Proteome of lysates from human HEK293T cells expressing wild-type eGFP-FUS [1-410 of 4920]

This is the whole-cell lysate of HEK293T cells transiently expressing eGFP-tagged wild-type FUS, an RNA-binding protein implicated in ALS. It served as the starting material for both the FUS pull-downs and the FUS droplet purifications. It therefore shows the background against which any enrichment is judged.

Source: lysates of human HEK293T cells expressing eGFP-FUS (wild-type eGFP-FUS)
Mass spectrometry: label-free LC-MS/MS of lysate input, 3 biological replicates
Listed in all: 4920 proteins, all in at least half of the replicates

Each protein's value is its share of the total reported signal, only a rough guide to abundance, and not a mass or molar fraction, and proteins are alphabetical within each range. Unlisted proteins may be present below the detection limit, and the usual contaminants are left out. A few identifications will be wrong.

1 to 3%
ACTG1
CLTC
DYNC1H1
EEF1A1/EEF1A1P5
EEF2
FASN
FLNA
GAPDH
HSP90AB1
HSPA1B/HSPA1A
HSPA8
HSPD1
MYH9
PRKDC
TUBA1B
TUBB4B

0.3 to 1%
ACLY
ALDOA
CAD
CCT2
CKB
CSE1L
EIF4G1
ENO1
EPRS1
FLNB
GANAB
GCN1
HSP90AA1
HSP90B1
HSPA4
HSPA5
HSPA9
HUWE1
IARS1
IQGAP1
LDHA
LDHB
LRPPRC
MTHFD1
MYH10
NCL
NME2
PGK1
PKM
PLS3
PPIA
PRDX1
TLN1
TPI1
TPR
UBA1
UBR4
VCP
YWHAE

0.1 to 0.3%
AARS1
ACTC1/ACTA2/ACTG2
AHNAK
AKR1B1
ATIC
ATP5F1B
C1QBP
CALR
CAND1
CANX
CCT3
CCT4
CCT5
CCT6A
CCT7
CCT8
CFL1
CKAP5
COPA
COPB1
CTNNBL1
DCTN1
DDB1
DHX9
DYNC2H1
ECPAS
EEF1G
EIF3A
EIF4A1
EIF5A/EIF5AL1
EXOSC10
FKBP4
FUS
GART
GDI2
GOLGB1
GOT2
GPI
GSTP1
GYG1
HDLBP
HECTD1
HNRNPK
HNRNPM
HNRNPU
HSPA6
HSPE1
HSPH1
HYOU1
IMPDH2
IPO4
IPO5
KPNA2
KPNB1
LARS1
LRBA
MACF1
MAP4
MARS1
MCM3
MCM4
MDH2
MDN1
MIF
NAP1L1
NASP
NCAPD2
NPEPPS
NPM1
P4HB
PABPC1
PAICS
PARP1
PDCD6IP
PDIA3
PDIA4
PEBP1
PFAS
PFN1
PGAM1
PHGDH
PPA1
PRDX2
PRDX6
PRPF8
PSMD1
PSMD2
PYGL
RACK1
RAN
RANBP1
RPL4
RPL6
RPL7A
RPLP0/RPLP0P6
RPS27A/UBB/UBC
RPS3
RPS3A
RPSA
SET
SF3B1
SMC2
SMC4
SND1
SNRNP200
SPTAN1
SPTBN1
SSB
STIP1
TCP1
TKT
TRAP1
TRIM28
TUBB
TUFM
UBE2O
USP24
USP9X
VARS1
VCL
VIM
XPO1
XRCC5
XRCC6
YWHAZ

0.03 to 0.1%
ACACA
ACAT1
ACO2
ACTN4
AGL
AHCY
AK2
AKAP12
ALDH18A1
ANP32A
ANP32B
ANXA5
AP2B1
ARF1
ARHGDIA
ATP1A1
ATP2A2
ATP5F1A
ATP6V1A
BAG6
BIRC6
CA2
CACYBP
CAP1
CAPZA1
CHORDC1
CKMT1A
CLUH
CNOT1
COPG1
CPD
CS
CTPS1
DARS1
DDT/DDTL
DDX3X
DDX5
DDX54
DHX30
DIAPH1
DIS3
DNAJA1
DOCK7
DSP
EDC4
EEF1B2
EEF1D
EFTUD2
EIF3B
EIF3C/EIF3CL
EIF3I
EIF4B
EIF4G2
EIF5B
ELP1
EPB41L2
EPPK1
ESD
ETFA
EZR
FANCI
FLNC
FLOT1
GAPVD1
GARS1
GBF1
GLO1
GLUD1/GLUD2
GMPS
GSPT1
GTF2I
HACD3
HADH
HADHA
HCFC1
HINT1
HMGB1/HMGB1P1
HNRNPA1/HNRNPA1L2
HPRT1
HSD17B10
HSP90AB2P
HSPA4L
HTT
IARS2
IDE
IGF2R
ILF3
IPO7
IREB2
KARS1
KHSRP
KIF11
KIF5B
KTN1
LAP3
LARP1
LRRC59
LTA4H
MAP1B
MCM2
MCM6
MCM7
MDH1
MIA3
MSN
MTOR
MTR
MYBBP1A
MYCBP2
MYH14
NAA15
NACA
NRDC
NSUN2
NUDC
NUP205
OAT
OLA1
PA2G4
PARK7
PCBP1
PCBP2
PCNA
PDIA6
PGD
PGM1
PITRM1
PLCG1
PPM1G
PPP2R1A
PRDX3
PRDX4
PRKCSH
PRMT5
PRPS1
PRRC2A
PRRC2C
PSAT1
PSMA1
PSMA2
PSMA4
PSMA7
PSMC4
PSMD11
PSMD13
PTBP1
PTGES3
QARS1
RAB3GAP2
RANBP2
RANGAP1
RARS1
RBBP7
RBM25
RNPEP
RPL10A
RPL12
RPL13
RPL15
RPL18
RPL23
RPL27
RPL3
RPL5
RPL7
RPL8
RPLP1
RPN1
RPS10
RPS11
RPS12
RPS13
RPS14
RPS15A
RPS16
RPS18
RPS2
RPS20
RPS25
RPS4X
RPS5
RPS6
RPS7
RPS8
RPS9
RRM1
RRP12
RUVBL1
RUVBL2
SARS1
SEC31A
SERBP1
SERPINH1
SF3A1
SF3B2
SF3B3
SHMT2
SLC25A5
SLK
SOD1
SPAG9
SRRM2
SSBP1
ST13/ST13P5
SUPT5H
SUPT6H
TAGLN2
TALDO1
TARS1
TNPO1
TPP2
TTLL12
TUBB2B
TUBB8
TXN
UBA2
UBR5
UCHL1
UGGT1
UNC45A
UPF1
USO1
USP5
USP7
VIRMA
XPO5
YARS1
YBX1
YWHAB
YWHAQ

The most abundant proteins are those typical of a proliferating cultured cell: cytoskeletal proteins, chaperones, translation elongation factors and glycolytic enzymes. Fatty acid synthase ranks at the very top. Values are each protein's share of the total protein signal in the lysate, not absolute amounts.